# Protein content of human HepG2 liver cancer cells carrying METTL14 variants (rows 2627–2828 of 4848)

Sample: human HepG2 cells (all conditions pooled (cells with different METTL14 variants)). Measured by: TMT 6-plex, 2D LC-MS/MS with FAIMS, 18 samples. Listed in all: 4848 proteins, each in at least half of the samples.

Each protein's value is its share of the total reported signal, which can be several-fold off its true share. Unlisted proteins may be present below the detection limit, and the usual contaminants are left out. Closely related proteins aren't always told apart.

LRRC57 (Leucine-rich repeat-containing protein 57) [Q8N9N7]	14 ppm
PARD6B (Partitioning defective 6 homolog beta) [Q9BYG5]	14 ppm
IRF3 (Interferon regulatory factor 3) [Q14653]	14 ppm, found in 17 of 18
PWP1 (Periodic tryptophan protein 1 homolog) [Q13610]	14 ppm
SPTLC2 (Serine palmitoyltransferase 2) [O15270]	14 ppm
GMPPB (Mannose-1-phosphate guanylyltransferase catalytic subunit beta) [Q9Y5P6]	14 ppm
PAK1IP1 (p21-activated protein kinase-interacting protein 1) [Q9NWT1]	14 ppm
CTNNAL1 (Alpha-catulin) [Q9UBT7]	14 ppm
CIAO2A (Cytosolic iron-sulfur assembly component 2A) [Q9H5X1]	14 ppm, found in 16 of 18
GRIPAP1 (GRIP1-associated protein 1) [Q4V328]	14 ppm
ARFGEF1 (Brefeldin A-inhibited guanine nucleotide-exchange protein 1) [Q9Y6D6]	14 ppm
MTA2 (Metastasis-associated protein MTA2) [O94776]	14 ppm
AP1G2 (AP-1 complex subunit gamma-like 2) [O75843]	14 ppm, found in 17 of 18
CA13 (Carbonic anhydrase 13) [Q8N1Q1]	14 ppm, found in 17 of 18
HSPA12A (Heat shock 70 kDa protein 12A) [O43301]	14 ppm
FDX1 (Adrenodoxin, mitochondrial) [P10109]	14 ppm
CTH (Cystathionine gamma-lyase) [P32929]	14 ppm
RETREG3 (Reticulophagy regulator 3) [Q86VR2]	14 ppm
RPS6KA1 (Ribosomal protein S6 kinase alpha-1) [Q15418]	14 ppm
FAM118B (Protein FAM118B) [Q9BPY3]	14 ppm, found in 17 of 18
C8orf82 (UPF0598 protein C8orf82) [Q6P1X6]	14 ppm
TOP2A (DNA topoisomerase 2-alpha) [P11388]	14 ppm
ERGIC3 (Endoplasmic reticulum-Golgi intermediate compartment protein 3) [Q9Y282]	14 ppm
RBM10 (RNA-binding protein 10) [P98175]	14 ppm
UBR5 (E3 ubiquitin-protein ligase UBR5) [O95071]	14 ppm
GLA (Alpha-galactosidase A) [P06280]	14 ppm, found in 12 of 18
TLN2 (Talin-2) [Q9Y4G6]	14 ppm, found in 16 of 18
ANKRD28 (Serine/threonine-protein phosphatase 6 regulatory ankyrin repeat subunit A) [O15084]	14 ppm
FCGRT (IgG receptor FcRn large subunit p51) [P55899]	14 ppm
HSDL1 (Inactive hydroxysteroid dehydrogenase-like protein 1) [Q3SXM5]	14 ppm
HMGB2 (High mobility group protein B2) [P26583]	14 ppm
RRM2B (Ribonucleoside-diphosphate reductase subunit M2 B) [Q7LG56]	14 ppm
WASHC2A/WASHC2C (WASH complex subunit 2A) [Q641Q2]	14 ppm
PIN4 (Peptidyl-prolyl cis-trans isomerase NIMA-interacting 4) [Q9Y237]	14 ppm, found in 17 of 18
MRPL47 (Large ribosomal subunit protein uL29m) [Q9HD33]	14 ppm, found in 17 of 18
LSM14B (Protein LSM14 homolog B) [Q9BX40]	14 ppm, found in 17 of 18
GPX1 (Glutathione peroxidase 1) [P07203]	14 ppm, found in 17 of 18
PPIG (Peptidyl-prolyl cis-trans isomerase G) [Q13427]	14 ppm
SASS6 (Spindle assembly abnormal protein 6 homolog) [Q6UVJ0]	13 ppm, found in 11 of 18
HGH1 (Protein HGH1 homolog) [Q9BTY7]	13 ppm
MYH14 (Myosin-14) [Q7Z406]	13 ppm
SCAMP4 (Secretory carrier-associated membrane protein 4) [Q969E2]	13 ppm, found in 15 of 18
CPSF7 (Cleavage and polyadenylation specificity factor subunit 7) [Q8N684]	13 ppm
CHEK2 (Serine/threonine-protein kinase Chk2) [O96017]	13 ppm
NCAPG (Condensin complex subunit 3) [Q9BPX3]	13 ppm
EIPR1 (EARP and GARP complex-interacting protein 1) [Q53HC9]	13 ppm
MYO1D (Unconventional myosin-Id) [O94832]	13 ppm
CDKN2AIPNL (CDKN2AIP N-terminal-like protein) [Q96HQ2]	13 ppm, found in 16 of 18
GSK3A (Glycogen synthase kinase-3 alpha) [P49840]	13 ppm, found in 12 of 18
GCC1 (GRIP and coiled-coil domain-containing protein 1) [Q96CN9]	13 ppm
CRELD2 (Protein disulfide isomerase CRELD2) [Q6UXH1]	13 ppm
CRAT (Carnitine O-acetyltransferase) [P43155]	13 ppm
PHKA2 (Phosphorylase b kinase regulatory subunit alpha, liver isoform) [P46019]	13 ppm
RFC1 (Replication factor C subunit 1) [P35251]	13 ppm
BRAT1 (Integrator complex assembly factor BRAT1) [Q6PJG6]	13 ppm
IBA57 (Iron-sulfur cluster assembly factor IBA57, mitochondrial) [Q5T440]	13 ppm
DNAJC10 (DnaJ homolog subfamily C member 10) [Q8IXB1]	13 ppm
RDH14 (Retinol dehydrogenase 14) [Q9HBH5]	13 ppm, found in 17 of 18
TRIR (Telomerase RNA component interacting RNase) [Q9BQ61]	13 ppm
ARG2 (Arginase-2, mitochondrial) [P78540]	13 ppm
TACC3 (Transforming acidic coiled-coil-containing protein 3) [Q9Y6A5]	13 ppm
DDX41 (Probable ATP-dependent RNA helicase DDX41) [Q9UJV9]	13 ppm
CAP2 (Adenylyl cyclase-associated protein 2) [P40123]	13 ppm
HTRA2 (Serine protease HTRA2, mitochondrial) [O43464]	13 ppm
NDUFAF7 (Protein arginine methyltransferase NDUFAF7, mitochondrial) [Q7L592]	13 ppm
PKN2 (Serine/threonine-protein kinase N2) [Q16513]	13 ppm
SERPINF2 (Alpha-2-antiplasmin) [P08697]	13 ppm
LGALS2 (Galectin-2) [P05162]	13 ppm
HBS1L (HBS1-like protein) [Q9Y450]	13 ppm
RABEPK (Rab9 effector protein with kelch motifs) [Q7Z6M1]	13 ppm
AP3S1 (AP-3 complex subunit sigma-1) [Q92572]	13 ppm
BDH1 (D-beta-hydroxybutyrate dehydrogenase, mitochondrial) [Q02338]	13 ppm
SERPINF1 (Pigment epithelium-derived factor) [P36955]	13 ppm
RNF40 (E3 ubiquitin-protein ligase BRE1B) [O75150]	13 ppm, found in 16 of 18
SLC25A22 (Mitochondrial glutamate carrier 1) [Q9H936]	13 ppm
NAT10 (RNA cytidine acetyltransferase) [Q9H0A0]	13 ppm
TATDN1 (Deoxyribonuclease TATDN1) [Q6P1N9]	13 ppm
CYFIP1 (Cytoplasmic FMR1-interacting protein 1) [Q7L576]	13 ppm
LSM5 (U6 snRNA-associated Sm-like protein LSm5) [Q9Y4Y9]	13 ppm, found in 12 of 18
MRPS11 (Small ribosomal subunit protein uS11m) [P82912]	13 ppm, found in 17 of 18
MEAK7 (MTOR-associated protein MEAK7) [Q6P9B6]	13 ppm
STXBP3 (Syntaxin-binding protein 3) [O00186]	13 ppm
RAB12 (Ras-related protein Rab-12) [Q6IQ22]	13 ppm
LMAN2L (VIP36-like protein) [Q9H0V9]	13 ppm
GOSR1 (Golgi SNAP receptor complex member 1) [O95249]	13 ppm, found in 16 of 18
VIRMA (Protein virilizer homolog) [Q69YN4]	13 ppm
ACTL6A (Actin-like protein 6A) [O96019]	13 ppm
OSBPL8 (Oxysterol-binding protein-related protein 8) [Q9BZF1]	13 ppm
H1-0 (Histone H1.0) [P07305]	13 ppm
GTF2F2 (General transcription factor IIF subunit 2) [P13984]	13 ppm
DTD1 (D-aminoacyl-tRNA deacylase 1) [Q8TEA8]	13 ppm
PITPNA (Phosphatidylinositol transfer protein alpha isoform) [Q00169]	13 ppm
DGKK (Diacylglycerol kinase kappa) [Q5KSL6]	13 ppm, found in 16 of 18
RIOX1 (Ribosomal oxygenase 1) [Q9H6W3]	13 ppm
WDR11 (WD repeat-containing protein 11) [Q9BZH6]	13 ppm
CHM (Rab proteins geranylgeranyltransferase component A 1) [P24386]	13 ppm, found in 17 of 18
NT5C3B (7-methylguanosine phosphate-specific 5'-nucleotidase) [Q969T7]	13 ppm, found in 16 of 18
OGT (UDP-N-acetylglucosamine--peptide N-acetylglucosaminyltransferase 110 kDa subunit) [O15294]	13 ppm, found in 16 of 18
STUB1 (E3 ubiquitin-protein ligase CHIP) [Q9UNE7]	13 ppm
PCLAF (PCNA-associated factor) [Q15004]	13 ppm
MKKS (Alternative protein MKKS) [Q9HB66]	13 ppm
PSMG2 (Proteasome assembly chaperone 2) [Q969U7]	13 ppm, found in 16 of 18
RING1 (E3 ubiquitin-protein ligase RING1) [Q06587]	13 ppm
AGFG2 (Arf-GAP domain and FG repeat-containing protein 2) [O95081]	13 ppm
ATG5 (Autophagy protein 5) [Q9H1Y0]	13 ppm, found in 17 of 18
RFC5 (Replication factor C subunit 5) [P40937]	13 ppm
RIOK2 (Serine/threonine-protein kinase RIO2) [Q9BVS4]	13 ppm
TMEM109 (Voltage-gated monoatomic cation channel TMEM109) [Q9BVC6]	13 ppm
MEPCE (7SK snRNA methylphosphate capping enzyme) [Q7L2J0]	13 ppm
CYP2W1 (Cytochrome P450 2W1) [Q8TAV3]	13 ppm
NUP210 (Nuclear pore membrane glycoprotein 210) [Q8TEM1]	13 ppm
ARPC5L (Actin-related protein 2/3 complex subunit 5-like protein) [Q9BPX5]	13 ppm, found in 17 of 18
CHMP6 (Charged multivesicular body protein 6) [Q96FZ7]	12 ppm, found in 17 of 18
CCDC43 (Coiled-coil domain-containing protein 43) [Q96MW1]	12 ppm, found in 17 of 18
FAM177A1 (Protein FAM177A1) [Q8N128]	12 ppm
LAMTOR3 (Ragulator complex protein LAMTOR3) [Q9UHA4]	12 ppm
STX5 (Syntaxin-5) [Q13190]	12 ppm, found in 16 of 18
RELCH (RAB11-binding protein RELCH) [Q9P260]	12 ppm
GGCX (Vitamin K-dependent gamma-carboxylase) [P38435]	12 ppm
TMA16 (Translation machinery-associated protein 16) [Q96EY4]	12 ppm, found in 16 of 18
GAN (Gigaxonin) [Q9H2C0]	12 ppm
BTN2A2/BTN2A1 (Butyrophilin subfamily 2 member A2) [Q8WVV5]	12 ppm
KPNA6 (Importin subunit alpha-7) [O60684]	12 ppm
RTCA (RNA 3'-terminal phosphate cyclase) [O00442]	12 ppm
PTPRA (Receptor-type tyrosine-protein phosphatase alpha) [P18433]	12 ppm
BCKDHB (2-oxoisovalerate dehydrogenase subunit beta, mitochondrial) [P21953]	12 ppm, found in 17 of 18
HSPA14 (Heat shock 70 kDa protein 14) [Q0VDF9]	12 ppm
FOXRED1 (FAD-dependent oxidoreductase domain-containing protein 1) [Q96CU9]	12 ppm
MT-CO2 (Cytochrome c oxidase subunit 2) [P00403]	12 ppm, found in 17 of 18
ERAL1 (GTPase Era, mitochondrial) [O75616]	12 ppm, found in 16 of 18
CPSF3 (Cleavage and polyadenylation specificity factor subunit 3) [Q9UKF6]	12 ppm
SCYL1 (N-terminal kinase-like protein) [Q96KG9]	12 ppm, found in 16 of 18
CCDC47 (PAT complex subunit CCDC47) [Q96A33]	12 ppm, found in 17 of 18
LARP4 (La-related protein 4) [Q71RC2]	12 ppm, found in 17 of 18
MTCH2 (Mitochondrial carrier homolog 2) [Q9Y6C9]	12 ppm, found in 17 of 18
LSM1 (U6 snRNA-associated Sm-like protein LSm1) [O15116]	12 ppm, found in 17 of 18
PLA2G12B (Group XIIB secretory phospholipase A2-like protein) [Q9BX93]	12 ppm
EPDR1 (Mammalian ependymin-related protein 1) [Q9UM22]	12 ppm, found in 16 of 18
LPCAT3 (Lysophospholipid acyltransferase 5) [Q6P1A2]	12 ppm
CHMP7 (Charged multivesicular body protein 7) [Q8WUX9]	12 ppm
MGAT1 (Alpha-1,3-mannosyl-glycoprotein 2-beta-N-acetylglucosaminyltransferase) [P26572]	12 ppm
PRKCI (Protein kinase C iota type) [P41743]	12 ppm
CORO1A (Coronin-1A) [P31146]	12 ppm
FADS2 (Acyl-CoA 6-desaturase) [O95864]	12 ppm, found in 17 of 18
LCMT1 (Leucine carboxyl methyltransferase 1) [Q9UIC8]	12 ppm
PREPL (Prolyl endopeptidase-like) [Q4J6C6]	12 ppm
ERC1 (ELKS/Rab6-interacting/CAST family member 1) [Q8IUD2]	12 ppm
NACC1 (Nucleus accumbens-associated protein 1) [Q96RE7]	12 ppm
DENND10/DENND10P1 (DENN domain-containing protein 10) [Q8TCE6]	12 ppm
SDAD1 (Protein SDA1 homolog) [Q9NVU7]	12 ppm
NUDT9 (ADP-ribose pyrophosphatase, mitochondrial) [Q9BW91]	12 ppm
VIPAS39 (Spermatogenesis-defective protein 39 homolog) [Q9H9C1]	12 ppm, found in 16 of 18
BROX (BRO1 domain-containing protein BROX) [Q5VW32]	12 ppm
TRAPPC1 (Trafficking protein particle complex subunit 1) [Q9Y5R8]	12 ppm
PTGR3 (Prostaglandin reductase 3) [Q8N4Q0]	12 ppm, found in 17 of 18
SYVN1 (E3 ubiquitin-protein ligase synoviolin) [Q86TM6]	12 ppm
MAP2K6 (Dual specificity mitogen-activated protein kinase kinase 6) [P52564]	12 ppm
HOOK3 (Protein Hook homolog 3) [Q86VS8]	12 ppm
OSGEP (tRNA N6-adenosine threonylcarbamoyltransferase) [Q9NPF4]	12 ppm
KIAA1217 (Sickle tail protein homolog) [Q5T5P2]	12 ppm
CLGN (Calmegin) [O14967]	12 ppm, found in 16 of 18
BCKDHA (2-oxoisovalerate dehydrogenase subunit alpha, mitochondrial) [P12694]	12 ppm
COPS7A (COP9 signalosome complex subunit 7a) [Q9UBW8]	12 ppm
DDB2 (DNA damage-binding protein 2) [Q92466]	12 ppm
SYNJ2BP (Synaptojanin-2-binding protein) [P57105]	12 ppm
CCDC12 (Coiled-coil domain-containing protein 12) [Q8WUD4]	12 ppm
VKORC1 (Vitamin K epoxide reductase complex subunit 1) [Q9BQB6]	12 ppm, found in 17 of 18
WDR55 (WD repeat-containing protein 55) [Q9H6Y2]	12 ppm, found in 16 of 18
TRAPPC6B (Trafficking protein particle complex subunit 6B) [Q86SZ2]	12 ppm
NUDT3 (Diphosphoinositol polyphosphate phosphohydrolase 1) [O95989]	12 ppm, found in 16 of 18
RBMS1/RBMS3 (RNA-binding motif, single-stranded-interacting protein 1) [P29558]	12 ppm
DMAC2L (ATP synthase subunit s, mitochondrial) [Q99766]	12 ppm
TMEM41A (Transmembrane protein 41A) [Q96HV5]	12 ppm
PIGT (GPI-anchor transamidase component PIGT) [Q969N2]	12 ppm
CNOT10 (CCR4-NOT transcription complex subunit 10) [Q9H9A5]	12 ppm, found in 17 of 18
PPWD1 (Peptidylprolyl isomerase domain and WD repeat-containing protein 1) [Q96BP3]	12 ppm
TMEM87B (Transmembrane protein 87B) [Q96K49]	12 ppm, found in 12 of 18
TBC1D8B (TBC1 domain family member 8B) [Q0IIM8]	12 ppm
NFKB2 (Nuclear factor NF-kappa-B p100 subunit) [Q00653]	12 ppm, found in 17 of 18
VPS33A (Vacuolar protein sorting-associated protein 33A) [Q96AX1]	12 ppm
ZC3HC1 (Zinc finger C3HC-type protein 1) [Q86WB0]	12 ppm
SCLY (Selenocysteine lyase) [Q96I15]	12 ppm, found in 16 of 18
EXOSC2 (Exosome complex component RRP4) [Q13868]	12 ppm, found in 16 of 18
POLE3 (DNA polymerase epsilon subunit 3) [Q9NRF9]	12 ppm
MAPK9 (Mitogen-activated protein kinase 9) [P45984]	11 ppm
MEMO1 (Protein MEMO1) [Q9Y316]	11 ppm
CHUK (Inhibitor of nuclear factor kappa-B kinase subunit alpha) [O15111]	11 ppm
PAXX (Protein PAXX) [Q9BUH6]	11 ppm, found in 16 of 18
CBR4 (3-oxoacyl-[acyl-carrier-protein] reductase) [Q8N4T8]	11 ppm
QRSL1 (Glutamyl-tRNA(Gln) amidotransferase subunit A, mitochondrial) [Q9H0R6]	11 ppm
CHMP2B (Charged multivesicular body protein 2b) [Q9UQN3]	11 ppm, found in 12 of 18
ERAP2 (Endoplasmic reticulum aminopeptidase 2) [Q6P179]	11 ppm
PDF (Peptide deformylase, mitochondrial) [Q9HBH1]	11 ppm
ATE1 (Arginyl-tRNA--protein transferase 1) [O95260]	11 ppm
SEH1L (Nucleoporin SEH1) [Q96EE3]	11 ppm, found in 17 of 18
NAGPA (N-acetylglucosamine-1-phosphodiester alpha-N-acetylglucosaminidase) [Q9UK23]	11 ppm
STIM1 (Stromal interaction molecule 1) [Q13586]	11 ppm
TDP2 (Tyrosyl-DNA phosphodiesterase 2) [O95551]	11 ppm, found in 16 of 18
YME1L1 (ATP-dependent zinc metalloprotease YME1L1) [Q96TA2]	11 ppm
SCAMP1 (Secretory carrier-associated membrane protein 1) [O15126]	11 ppm, found in 16 of 18
RRP1 (Ribosomal RNA processing protein 1 homolog A) [P56182]	11 ppm, found in 16 of 18
SH3BGRL3 (SH3 domain-binding glutamic acid-rich-like protein 3) [Q9H299]	11 ppm, found in 16 of 18